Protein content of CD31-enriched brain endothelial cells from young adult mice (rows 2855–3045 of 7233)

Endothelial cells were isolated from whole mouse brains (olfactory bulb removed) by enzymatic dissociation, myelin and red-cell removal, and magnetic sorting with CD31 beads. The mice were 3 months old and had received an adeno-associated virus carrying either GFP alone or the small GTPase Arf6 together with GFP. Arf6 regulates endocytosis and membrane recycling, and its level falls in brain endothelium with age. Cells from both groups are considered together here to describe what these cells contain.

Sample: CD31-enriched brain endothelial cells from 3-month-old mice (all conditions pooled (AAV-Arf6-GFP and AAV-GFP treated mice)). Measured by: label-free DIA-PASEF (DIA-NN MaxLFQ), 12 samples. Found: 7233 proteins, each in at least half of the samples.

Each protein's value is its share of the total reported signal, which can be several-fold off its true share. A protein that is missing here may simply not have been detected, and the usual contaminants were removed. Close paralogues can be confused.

| rank | symbol | abundance (ppm) |
| --- | --- | --- |
| 2855 | Mcts2/Mcts1 | 44 |
| 2856 | Nae1 | 44 |
| 2857 | Dazap1 | 44 |
| 2858 | Stat3 | 44 |
| 2859 | Nudcd3 | 44 |
| 2860 | Spryd4 | 44 |
| 2861 | Snap47 | 44 |
| 2862 | Aldh18a1 | 44 |
| 2863 | Tmed1 | 44 |
| 2864 | Ostc | 44 |
| 2865 | Mpdz | 44 |
| 2866 | Aass | 44 |
| 2867 | Colgalt1 | 44 |
| 2868 | Pld4 | 44 |
| 2869 | Acox3 | 44 |
| 2870 | Jam2 | 44 |
| 2871 | Uckl1 | 44 |
| 2872 | Srd5a3 | 44 |
| 2873 | Ppif | 44 |
| 2874 | Bcap29 | 44 |
| 2875 | Marchf5 | 44 |
| 2876 | Mindy1 | 44 |
| 2877 | Akr1b7 | 44 |
| 2878 | Myo18a | 44 |
| 2879 | Gpr37l1 | 44 |
| 2880 | Tmem38b | 44 |
| 2881 | Fbxo22 | 44 |
| 2882 | Slc25a35 | 44 |
| 2883 | Cutc | 44 |
| 2884 | Enpep | 43 |
| 2885 | Pnpt1 | 43 |
| 2886 | Pald1 | 43 |
| 2887 | Cetn2 | 43 |
| 2888 | Mfn2 | 43 |
| 2889 | Emd | 43 |
| 2890 | Prrc2c | 43 |
| 2891 | Syap1 | 43 |
| 2892 | Pdp1 | 43 |
| 2893 | Eif4b | 43 |
| 2894 | Mtfp1 | 43 |
| 2895 | Hdac1 | 43 |
| 2896 | Ephx2 | 43 |
| 2897 | Ubap2l | 43 |
| 2898 | Stk33 | 43 |
| 2899 | Dnajb4 | 43 |
| 2900 | Map2k1 | 43 |
| 2901 | Srrm1 | 43 |
| 2902 | Tap1 | 43 |
| 2903 | Sh3gl1 | 43 |
| 2904 | G6pc3 | 43 |
| 2905 | Efr3b | 43 |
| 2906 | Stx4 | 43 |
| 2907 | Golph3 | 43 |
| 2908 | Mrps28 | 43 |
| 2909 | Wdr47 | 43 |
| 2910 | Tor3a | 43 |
| 2911 | Tp53bp2 | 43 |
| 2912 | Rnf213 | 43 |
| 2913 | Vps4b | 43 |
| 2914 | Bclaf1 | 43 |
| 2915 | Igfbp7 | 43 |
| 2916 | Camk1d/Camk1 | 43 |
| 2917 | Rbm47 | 43 |
| 2918 | Bcl2l1 | 43 |
| 2919 | Snw1 | 43 |
| 2920 | Tmlhe | 42 |
| 2921 | Clcn6 | 42 |
| 2922 | Cntnap1 | 42 |
| 2923 | Fmnl3 | 42 |
| 2924 | Abcc9 | 42 |
| 2925 | Pbdc1 | 42 |
| 2926 | Synj2bp | 42 |
| 2927 | Adhfe1 | 42 |
| 2928 | Kcnd2 | 42 |
| 2929 | Slc38a5 | 42 |
| 2930 | Coa7 | 42 |
| 2931 | Dcun1d1 | 42 |
| 2932 | Fcgrt | 42 |
| 2933 | Uprt | 42 |
| 2934 | Irf3 | 42 |
| 2935 | Mrpl50 | 42 |
| 2936 | Snapin | 42 |
| 2937 | Xxylt1 | 42 |
| 2938 | Srp19 | 42 |
| 2939 | Iscu | 42 |
| 2940 | Lmf2 | 42 |
| 2941 | Srsf6 | 42 |
| 2942 | Dctn5 | 42 |
| 2943 | Camk1 | 42 |
| 2944 | Atxn10 | 42 |
| 2945 | Ifi35 | 42 |
| 2946 | Scfd2 | 42 |
| 2947 | Mtx3 | 42 |
| 2948 | Tbl2 | 42 |
| 2949 | Fkbp15 | 42 |
| 2950 | Fundc1 | 42 |
| 2951 | Mon2 | 42 |
| 2952 | Prpf4 | 42 |
| 2953 | Slc39a4 | 42 |
| 2954 | Fdxr | 42 |
| 2955 | Nfkb1 | 42 |
| 2956 | Wdr5 | 42 |
| 2957 | Wdr82 | 42 |
| 2958 | Slc5a3 | 42 |
| 2959 | Gtpbp1 | 42 |
| 2960 | Ubfd1 | 42 |
| 2961 | Syne2 | 42 |
| 2962 | Cmtm6 | 42 |
| 2963 | Actr10 | 42 |
| 2964 | Steap3 | 42 |
| 2965 | Tbc1d8b | 42 |
| 2966 | Nxf1 | 42 |
| 2967 | Naa15 | 42 |
| 2968 | Mtmr2 | 42 |
| 2969 | Wbp11 | 42 |
| 2970 | Rpl32 | 42 |
| 2971 | Babam1 | 41 |
| 2972 | Homer1 | 41 |
| 2973 | Hypk | 41 |
| 2974 | Fut11 | 41 |
| 2975 | Etfrf1 | 41 |
| 2976 | Slc6a1 | 41 |
| 2977 | Nek9 | 41 |
| 2978 | Atg7 | 41 |
| 2979 | Vwf | 41 |
| 2980 | Snx1 | 41 |
| 2981 | Mrpl10 | 41 |
| 2982 | Epb41l1 | 41 |
| 2983 | Mrpl4 | 41 |
| 2984 | Abhd3 | 41 |
| 2985 | Asl | 41 |
| 2986 | Aldh16a1 | 41 |
| 2987 | Dhx30 | 41 |
| 2988 | Cnst | 41 |
| 2989 | Rab6b | 41 |
| 2990 | Prkag1 | 41 |
| 2991 | Nelfb | 41 |
| 2992 | Trappc2l | 41 |
| 2993 | Igbp1 | 41 |
| 2994 | Hck | 41 |
| 2995 | Cyria/Cyrib | 41 |
| 2996 | Hectd1 | 41 |
| 2997 | Nop58 | 41 |
| 2998 | Acaca | 41 |
| 2999 | Klc2 | 41 |
| 3000 | Cnpy3 | 41 |
| 3001 | Cog4 | 41 |
| 3002 | Gas2l2 | 41 |
| 3003 | Cmtr1 | 41 |
| 3004 | Cpox | 41 |
| 3005 | Dtymk | 41 |
| 3006 | Lemd2 | 41 |
| 3007 | Vwa1 | 40 |
| 3008 | Tek | 40 |
| 3009 | Sbf1 | 40 |
| 3010 | S100a8 | 40 |
| 3011 | Fhit | 40 |
| 3012 | Gys1 | 40 |
| 3013 | Erg | 40 |
| 3014 | Ubtf | 40 |
| 3015 | Pals2 | 40 |
| 3016 | Ccdc90b | 40 |
| 3017 | SWISS-PROT:Q8N1N4-2 | 40 |
| 3018 | Adprh | 40 |
| 3019 | Rbms1 | 40 |
| 3020 | Ctnnal1 | 40 |
| 3021 | Itgb2 | 40 |
| 3022 | Lrch1 | 40 |
| 3023 | Ufm1 | 40 |
| 3024 | Pgs1 | 40 |
| 3025 | Polr2a | 40 |
| 3026 | Rab8b | 40 |
| 3027 | St3gal6 | 40 |
| 3028 | Cryab | 40 |
| 3029 | Cryl1 | 40 |
| 3030 | Mta1 | 40 |
| 3031 | Tpbg | 40 |
| 3032 | Pex11a | 40 |
| 3033 | Rars2 | 40 |
| 3034 | Lsr | 40 |
| 3035 | Fam234a | 40 |
| 3036 | Icam1 | 40 |
| 3037 | Rpe | 40 |
| 3038 | Rufy1 | 40 |
| 3039 | Agpat5 | 40 |
| 3040 | Prps1 | 40 |
| 3041 | Tmem230 | 40 |
| 3042 | Cyp20a1 | 40 |
| 3043 | Mrps17 | 40 |
| 3044 | Uba7 | 40 |
| 3045 | Paf1 | 40 |